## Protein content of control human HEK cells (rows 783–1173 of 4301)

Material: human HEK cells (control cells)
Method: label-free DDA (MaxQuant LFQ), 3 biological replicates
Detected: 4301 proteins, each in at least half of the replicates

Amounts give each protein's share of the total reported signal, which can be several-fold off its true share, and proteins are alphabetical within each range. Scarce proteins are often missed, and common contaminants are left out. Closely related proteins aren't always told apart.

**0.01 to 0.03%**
gene	description
AARS1	Alanine--tRNA ligase, cytoplasmic
ABCD3	ATP-binding cassette sub-family D member 3
ABCE1	ATP-binding cassette sub-family E member 1
ABRACL	Costars family protein ABRACL
ACAA2	3-ketoacyl-CoA thiolase, mitochondrial
ACOT7	Cytosolic acyl coenzyme A thioester hydrolase
ACTL6A	Actin-like protein 6A
ACTN1	Alpha-actinin-1
ACTR1A	Alpha-centractin
ACTR2	Actin-related protein 2
ADH5	Alcohol dehydrogenase class-3
ADPGK	ADP-dependent glucokinase
ADSS2	Adenylosuccinate synthetase isozyme 2
AFG3L2	Mitochondrial inner membrane m-AAA protease component AFG3L2
AGPS	Alkyldihydroxyacetonephosphate synthase, peroxisomal
AIMP1	Aminoacyl tRNA synthase complex-interacting multifunctional protein 1
AK1	Adenylate kinase isoenzyme 1
AKAP12	A-kinase anchor protein 12
ALDH1B1	Aldehyde dehydrogenase X, mitochondrial
ALDH2	Aldehyde dehydrogenase, mitochondrial
ANXA11	Annexin A11
ARCN1	Coatomer subunit delta
ARF4	ADP-ribosylation factor 4
ARF5	ADP-ribosylation factor 5
ARL6IP1	ADP-ribosylation factor-like protein 6-interacting protein 1
ARL8B	ADP-ribosylation factor-like protein 8B
ARMC1	Armadillo repeat-containing protein 1
ARMT1	Damage-control phosphatase ARMT1
ARPC1A	Actin-related protein 2/3 complex subunit 1A
ARPC2	Actin-related protein 2/3 complex subunit 2
ARPC3	Actin-related protein 2/3 complex subunit 3
ARPC4	Actin-related protein 2/3 complex subunit 4
ATAD3B	ATPase family AAA domain-containing protein 3B
ATP6V1A	V-type proton ATPase catalytic subunit A
ATP6V1G1	V-type proton ATPase subunit G 1
BAG6	Large proline-rich protein BAG6
BCAT2	Branched-chain-amino-acid aminotransferase, mitochondrial
BCCIP	BRCA2 and CDKN1A-interacting protein
BCKDHB	2-oxoisovalerate dehydrogenase subunit beta, mitochondrial
BPNT1	3'(2'),5'-bisphosphate nucleotidase 1
BRIX1	Ribosome biogenesis protein BRX1 homolog
CAPNS1	Calpain small subunit 1
CAPRIN1	Caprin-1
CAPZA1	F-actin-capping protein subunit alpha-1
CAPZB	F-actin-capping protein subunit beta
CBR3	Carbonyl reductase [NADPH] 3
CBS	Cystathionine beta-synthase
CCAR2	Cell cycle and apoptosis regulator protein 2
CCDC168	Leucine-rich repeat transmembrane protein CCDC168
CD59	CD59 glycoprotein
CD81	CD81 antigen
CDK4	Cyclin-dependent kinase 4
CDV3	Protein CDV3 homolog
CFL2	Cofilin-2
CISD2	CDGSH iron-sulfur domain-containing protein 2
CKAP4	Cytoskeleton-associated protein 4
CKS1B	Cyclin-dependent kinases regulatory subunit 1
CLIC4	Chloride intracellular channel protein 4
CMYA5	Cardiomyopathy-associated protein 5
COA3	Cytochrome c oxidase assembly factor 3 homolog, mitochondrial
COA7	Cytochrome c oxidase assembly factor 7
COPA	Coatomer subunit alpha
COPB1	Coatomer subunit beta
COPE	Coatomer subunit epsilon
COPS2	COP9 signalosome complex subunit 2
COPS3	COP9 signalosome complex subunit 3
COPZ1	Coatomer subunit zeta-1
COQ8A	Atypical kinase COQ8A, mitochondrial
COX7C	Cytochrome c oxidase subunit 7C, mitochondrial
CPT2	Carnitine O-palmitoyltransferase 2, mitochondrial
CRKL	Crk-like protein
CSNK2A1/CSNK2A3	Casein kinase II subunit alpha
CSNK2B	Casein kinase II subunit beta
CSTF1	Cleavage stimulation factor subunit 1
CSTF2	Cleavage stimulation factor subunit 2
CTR9	RNA polymerase-associated protein CTR9 homolog
CTSB	Cathepsin B
CTSC	Dipeptidyl peptidase 1
CUL5	Cullin-5
CZIB	CXXC motif containing zinc binding protein
DDAH1	N(G),N(G)-dimethylarginine dimethylaminohydrolase 1
DDX23	Probable ATP-dependent RNA helicase DDX23
DDX46	Probable ATP-dependent RNA helicase DDX46
DECR1	2,4-dienoyl-CoA reductase [(3E)-enoyl-CoA-producing], mitochondrial
DHCR24	Delta(24)-sterol reductase
DHCR7	7-dehydrocholesterol reductase
DIABLO	Diablo IAP-binding mitochondrial protein
DKC1	H/ACA ribonucleoprotein complex subunit DKC1
DNAJA1	DnaJ homolog subfamily A member 1
DNM2	Dynamin-2
DPYSL2	Dihydropyrimidinase-related protein 2
DPYSL3	Dihydropyrimidinase-related protein 3
DRG1	Developmentally-regulated GTP-binding protein 1
DSTN	Destrin
DTYMK	Thymidylate kinase
ECI2	Enoyl-CoA delta isomerase 2
EEF1E1	Eukaryotic translation elongation factor 1 epsilon-1
EIF2S2	Eukaryotic translation initiation factor 2 subunit 2
EIF3C/EIF3CL	Eukaryotic translation initiation factor 3 subunit C
EIF3E	Eukaryotic translation initiation factor 3 subunit E
EIF4E	Eukaryotic translation initiation factor 4E
EIF5B	Eukaryotic translation initiation factor 5B
ELAC2	Zinc phosphodiesterase ELAC protein 2
ELAVL1	ELAV-like protein 1
ELOB	Elongin-B
ELOC	Elongin-C
ELOVL1	Very long chain fatty acid elongase 1
EMC1	ER membrane protein complex subunit 1
EMC7	Endoplasmic reticulum membrane protein complex subunit 7
EMG1	Ribosomal RNA small subunit methyltransferase NEP1
ENAH	Protein enabled homolog
ENOPH1	Enolase-phosphatase E1
ENY2	Transcription and mRNA export factor ENY2
EPHX1	Epoxide hydrolase 1
ERLIN2	Erlin-2
ESYT1	Extended synaptotagmin-1
ETF1	Eukaryotic peptide chain release factor subunit 1
FAF1	FAS-associated factor 1
FAHD2A	Oxaloacetate tautomerase FAHD2A, mitochondrial
FAM136A	Protein FAM136A
FAM162A	Protein FAM162A
FAM50A	Protein FAM50A
FANCI	Fanconi anemia group I protein
FARSA	Phenylalanine--tRNA ligase alpha subunit
FKBP10	Peptidyl-prolyl cis-trans isomerase FKBP10
FKBP2	Peptidyl-prolyl cis-trans isomerase FKBP2
FLNB	Filamin-B
FUBP3	Far upstream element-binding protein 3
FXR1	RNA-binding protein FXR1
G3BP2	Ras GTPase-activating protein-binding protein 2
GAR1	H/ACA ribonucleoprotein complex subunit 1
GCDH	Glutaryl-CoA dehydrogenase, mitochondrial
GCN1	Stalled ribosome sensor GCN1
GGCT	Gamma-glutamylcyclotransferase
GLUL	Glutamine synthetase
GOT1	Aspartate aminotransferase, cytoplasmic
GPS1	COP9 signalosome complex subunit 1
GSPT1	Eukaryotic peptide chain release factor GTP-binding subunit ERF3A
GSPT2	Eukaryotic peptide chain release factor GTP-binding subunit ERF3B
GSTM2	Glutathione S-transferase Mu 2
GSTM3	Glutathione S-transferase Mu 3
H2AZ2/H2AZ1	Histone H2A.V
HARS1	Histidine--tRNA ligase, cytoplasmic
HCFC1	Host cell factor 1
HDGFL2	Hepatoma-derived growth factor-related protein 2
HEATR1	HEAT repeat-containing protein 1
HIBADH	3-hydroxyisobutyrate dehydrogenase, mitochondrial
HK1	Hexokinase-1
HNRNPH2	Heterogeneous nuclear ribonucleoprotein H2
HPS6	BLOC-2 complex member HPS6
HSPA4L	Heat shock 70 kDa protein 4L
IDH1	Isocitrate dehydrogenase [NADP] cytoplasmic
IDH3G	Isocitrate dehydrogenase [NAD] subunit gamma, mitochondrial
ILKAP	Integrin-linked kinase-associated serine/threonine phosphatase 2C
IMPDH1	Inosine-5'-monophosphate dehydrogenase 1
IQGAP1	Ras GTPase-activating-like protein IQGAP1
IVD	Isovaleryl-CoA dehydrogenase, mitochondrial
KARS1	Lysine--tRNA ligase
KPNA3	Importin subunit alpha-4
KPNA4	Importin subunit alpha-3
LAMTOR5	Ragulator complex protein LAMTOR5
LMAN2	Vesicular integral-membrane protein VIP36
LMNB2	Lamin-B2
LRPAP1	Alpha-2-macroglobulin receptor-associated protein
LSM2	U6 snRNA-associated Sm-like protein LSm2
LSM5	U6 snRNA-associated Sm-like protein LSm5
LSM7	U6 snRNA-associated Sm-like protein LSm7
LSM8	U6 snRNA-associated Sm-like protein LSm8
LUC7L2	Putative RNA-binding protein Luc7-like 2
MACROD1	ADP-ribose glycohydrolase MACROD1
MAP2K1	Dual specificity mitogen-activated protein kinase kinase 1
MAP4	Microtubule-associated protein 4
MARS1	Methionine--tRNA ligase, cytoplasmic
MAT2B	Methionine adenosyltransferase 2 subunit beta
MCTS1	Malignant T-cell-amplified sequence 1
MESD	LRP chaperone MESD
MGST3	Glutathione S-transferase 3, mitochondrial
MKI67	Proliferation marker protein Ki-67
MOGS	Mannosyl-oligosaccharide glucosidase
MRI1	Methylthioribose-1-phosphate isomerase
MRPL3	Large ribosomal subunit protein uL3m
MRPL4	Large ribosomal subunit protein uL4m
MRPL44	Large ribosomal subunit protein mL44
MRPL53	Large ribosomal subunit protein mL53
MRPS18A	Large ribosomal subunit protein mL66
MRPS22	Small ribosomal subunit protein mS22
MRPS7	Small ribosomal subunit protein uS7m
MRPS9	Small ribosomal subunit protein uS9m
MSH2	DNA mismatch repair protein Msh2
MTCH2	Mitochondrial carrier homolog 2
MTHFD1L	Monofunctional C1-tetrahydrofolate synthase, mitochondrial
MTREX	Exosome RNA helicase MTR4
MTX2	Metaxin-2
NAA10	N-alpha-acetyltransferase 10
NAMPT	Nicotinamide phosphoribosyltransferase
NCAPH	Condensin complex subunit 2
NDUFA5	NADH dehydrogenase [ubiquinone] 1 alpha subcomplex subunit 5
NDUFA9	NADH dehydrogenase [ubiquinone] 1 alpha subcomplex subunit 9, mitochondrial
NDUFAF3	NADH dehydrogenase [ubiquinone] 1 alpha subcomplex assembly factor 3
NDUFAF4	NADH dehydrogenase [ubiquinone] 1 alpha subcomplex assembly factor 4
NDUFB9	NADH dehydrogenase [ubiquinone] 1 beta subcomplex subunit 9
NDUFS1	NADH-ubiquinone oxidoreductase 75 kDa subunit, mitochondrial
NDUFS2	NADH dehydrogenase [ubiquinone] iron-sulfur protein 2, mitochondrial
NDUFS8	NADH dehydrogenase [ubiquinone] iron-sulfur protein 8, mitochondrial
NEDD8	Ubiquitin-like protein NEDD8
NELFCD	Negative elongation factor C/D
NIPSNAP1	Protein NipSnap homolog 1
NIT2	Omega-amidase NIT2
NOC4L	Nucleolar complex protein 4 homolog
NOMO2/NOMO3	BOS complex subunit NOMO2
NOP56	Nucleolar protein 56
NOP58	Nucleolar protein 58
NPC2	NPC intracellular cholesterol transporter 2
NSDHL	Sterol-4-alpha-carboxylate 3-dehydrogenase, decarboxylating
NSF	Vesicle-fusing ATPase
NSUN2	RNA cytosine C(5)-methyltransferase NSUN2
NT5DC1	5'-nucleotidase domain-containing protein 1
NUDT21	Cleavage and polyadenylation specificity factor subunit 5
NUP155	Nuclear pore complex protein Nup155
NXN	Nucleoredoxin
OCIAD1	OCIA domain-containing protein 1
OPA1	Dynamin-like GTPase OPA1, mitochondrial
OSBPL11	Oxysterol-binding protein-related protein 11
PABPN1	Polyadenylate-binding protein 2
PAFAH1B1	Platelet-activating factor acetylhydrolase IB subunit beta
PAFAH1B2	Platelet-activating factor acetylhydrolase IB subunit alpha2
PCNP	PEST proteolytic signal-containing nuclear protein
PDCD6IP	Programmed cell death 6-interacting protein
PDLIM1	PDZ and LIM domain protein 1
PDS5A	Sister chromatid cohesion protein PDS5 homolog A
PDXK	Pyridoxal kinase
PFAS	Phosphoribosylformylglycinamidine synthase
PFDN5	Prefoldin subunit 5
PFDN6	Prefoldin subunit 6
PFKP	ATP-dependent 6-phosphofructokinase, platelet type
PGAM5	Serine/threonine-protein phosphatase PGAM5, mitochondrial
PGD	6-phosphogluconate dehydrogenase, decarboxylating
PGM1	Phosphoglucomutase-1
PHPT1	14 kDa phosphohistidine phosphatase
PIN1	Peptidyl-prolyl cis-trans isomerase NIMA-interacting 1
PITPNB	Phosphatidylinositol transfer protein beta isoform
PMPCB	Mitochondrial-processing peptidase subunit beta
PNPO	Pyridoxine-5'-phosphate oxidase
PNPT1	Polyribonucleotide nucleotidyltransferase 1, mitochondrial
POFUT1	GDP-fucose protein O-fucosyltransferase 1
POLA2	DNA polymerase alpha subunit B
POLDIP2	Polymerase delta-interacting protein 2
POLE3	DNA polymerase epsilon subunit 3
POLR1C	DNA-directed RNA polymerases I and III subunit RPAC1
POLR2C	DNA-directed RNA polymerase II subunit RPB3
POLR2H	DNA-directed RNA polymerases I, II, and III subunit RPABC3
PPA2	Inorganic pyrophosphatase 2, mitochondrial
PPAT	Amidophosphoribosyltransferase
PPP1CA	Serine/threonine-protein phosphatase PP1-alpha catalytic subunit
PPP2R2A	Serine/threonine-protein phosphatase 2A 55 kDa regulatory subunit B alpha isoform
PPP5C	Serine/threonine-protein phosphatase 5
PRKAR1A	cAMP-dependent protein kinase type I-alpha regulatory subunit
PRMT5	Protein arginine N-methyltransferase 5
PRPF31	U4/U6 small nuclear ribonucleoprotein Prp31
PRPF6	Pre-mRNA-processing factor 6
PRPS1	Ribose-phosphate pyrophosphokinase 1
PSAT1	Phosphoserine aminotransferase
PSMC2	26S proteasome regulatory subunit 7
PSMC5	26S proteasome regulatory subunit 8
PSMD1	26S proteasome non-ATPase regulatory subunit 1
PSMD10	26S proteasome non-ATPase regulatory subunit 10
PSMD11	26S proteasome non-ATPase regulatory subunit 11
PSMD12	26S proteasome non-ATPase regulatory subunit 12
PSMD14	26S proteasome non-ATPase regulatory subunit 14
PSMD6	26S proteasome non-ATPase regulatory subunit 6
PSMD8	26S proteasome non-ATPase regulatory subunit 8
PSME2	Proteasome activator complex subunit 2
PSMF1	Proteasome inhibitor PI31 subunit
PSPC1	Paraspeckle component 1
PSPH	Phosphoserine phosphatase
PTCD3	Small ribosomal subunit protein mS39
PTMS	Parathymosin
PTPA	Serine/threonine-protein phosphatase 2A activator
PTRH2	Peptidyl-tRNA hydrolase 2, mitochondrial
PTRHD1	Putative peptidyl-tRNA hydrolase PTRHD1
PUF60	Poly(U)-binding-splicing factor PUF60
PYGL	Glycogen phosphorylase, liver form
QARS1	Glutamine--tRNA ligase
RAB14	Ras-related protein Rab-14
RAB1B	Ras-related protein Rab-1B
RAB2A	Ras-related protein Rab-2A
RAB5C	Ras-related protein Rab-5C
RAD23A	UV excision repair protein RAD23 homolog A
RANGAP1	Ran GTPase-activating protein 1
RAVER1	Ribonucleoprotein PTB-binding 1
RBM14	RNA-binding protein 14
RBM26	RNA-binding protein 26
RBM39	RNA-binding protein 39
RBX1	E3 ubiquitin-protein ligase RBX1
RECQL	ATP-dependent DNA helicase Q1
REEP5	Receptor expression-enhancing protein 5
RFC3	Replication factor C subunit 3
RIF1	Telomere-associated protein RIF1
RNASET2	Ribonuclease T2
RNH1	Ribonuclease inhibitor
RNPEP	Aminopeptidase B
RO60	RNA-binding protein RO60
RPA1	Replication protein A 70 kDa DNA-binding subunit
RPA2	Replication protein A 32 kDa subunit
RRP12	RRP12-like protein
S100A10	Protein S100-A10
SCARB2	Lysosome membrane protein 2
SCCPDH	Saccharopine dehydrogenase-like oxidoreductase
SCRN1	Secernin-1
SDHC	Succinate dehydrogenase cytochrome b560 subunit, mitochondrial
SEC11A	Signal peptidase complex catalytic subunit SEC11A
SEC22B	Vesicle-trafficking protein SEC22b
SEC23A	Protein transport protein Sec23A
SEC63	Translocation protein SEC63 homolog
SEPHS1	Selenide, water dikinase 1
SEPTIN11	Septin-11
SF3B5	Splicing factor 3B subunit 5
SF3B6	Splicing factor 3B subunit 6
SGTA	Small glutamine-rich tetratricopeptide repeat-containing protein alpha
SLC25A24	Mitochondrial adenyl nucleotide antiporter SLC25A24
SLC25A4	ADP/ATP translocase 1
SLC6A15	Sodium-dependent neutral amino acid transporter B(0)AT2
SMC2	Structural maintenance of chromosomes protein 2
SNRNP40	U5 small nuclear ribonucleoprotein 40 kDa protein
SNRPB2	U2 small nuclear ribonucleoprotein B''
SNRPC	U1 small nuclear ribonucleoprotein C
SPACA1	Sperm acrosome membrane-associated protein 1
SPTBN1	Spectrin beta chain, non-erythrocytic 1
SRM	Spermidine synthase
SRP54	Signal recognition particle subunit SRP54
SRP68	Signal recognition particle subunit SRP68
SRRM1	Serine/arginine repetitive matrix protein 1
SRRM2	Serine/arginine repetitive matrix protein 2
SRRT	Serrate RNA effector molecule homolog
SRSF5	Serine/arginine-rich splicing factor 5
SSR1	Translocon-associated protein subunit alpha
STUB1	E3 ubiquitin-protein ligase CHIP
SUCLG2	Succinate--CoA ligase [GDP-forming] subunit beta, mitochondrial
SYMPK	Symplekin
TACO1	Translational activator of cytochrome c oxidase 1
TAF15	TATA-binding protein-associated factor 2N
TBRG4	FAST kinase domain-containing protein 4
TCERG1	Transcription elongation regulator 1
TFG	Protein TFG
TFRC	Transferrin receptor protein 1
THRAP3	Thyroid hormone receptor-associated protein 3
TIMM50	Mitochondrial import inner membrane translocase subunit TIM50
TIMM8A	Mitochondrial import inner membrane translocase subunit Tim8 A
TIMM9	Mitochondrial import inner membrane translocase subunit Tim9
TLE3	Transducin-like enhancer protein 3
TLN1	Talin-1
TM9SF3	Transmembrane 9 superfamily member 3
TMED9	Transmembrane emp24 domain-containing protein 9
TOMM70	Mitochondrial import receptor subunit TOM70
TOR1AIP1	Torsin-1A-interacting protein 1
TPP2	Tripeptidyl-peptidase 2
TRA2B	Transformer-2 protein homolog beta
TRIP13	Pachytene checkpoint protein 2 homolog
TSFM	Elongation factor Ts, mitochondrial
TSN	Translin
TSNAX	Translin-associated protein X
TSPYL1	Testis-specific Y-encoded-like protein 1
TTK	Dual specificity protein kinase TTK
TUBB2B	Tubulin beta-2B chain
TXLNA	Alpha-taxilin
TXN2	Thioredoxin, mitochondrial
TXNDC17	Thioredoxin domain-containing protein 17
TXNRD1	Thioredoxin reductase 1, cytoplasmic
TXNRD2	Thioredoxin reductase 2, mitochondrial
UAP1	UDP-N-acetylhexosamine pyrophosphorylase
UBA3	NEDD8-activating enzyme E1 catalytic subunit
UBA6	Ubiquitin-like modifier-activating enzyme 6
UBE2K	Ubiquitin-conjugating enzyme E2 K
UBE2V2	Ubiquitin-conjugating enzyme E2 variant 2
UBXN1	UBX domain-containing protein 1
UCHL3	Ubiquitin carboxyl-terminal hydrolase isozyme L3
UMPS	Uridine 5'-monophosphate synthase
UQCRB	Cytochrome b-c1 complex subunit 7
USP14	Ubiquitin carboxyl-terminal hydrolase 14
UTP18	U3 small nucleolar RNA-associated protein 18 homolog
VAPA	Vesicle-associated membrane protein-associated protein A
VAPB	Vesicle-associated membrane protein-associated protein B/C
VARS1	Valine--tRNA ligase
VAT1	Synaptic vesicle membrane protein VAT-1 homolog
VPS35	Vacuolar protein sorting-associated protein 35
WDR1	WD repeat-containing protein 1
WDR77	Methylosome protein WDR77
YARS2	Tyrosine--tRNA ligase, mitochondrial
YTHDF2	YTH domain-containing family protein 2
ZNF207	BUB3-interacting and GLEBS motif-containing protein ZNF207
ZNF503	Zinc finger protein 503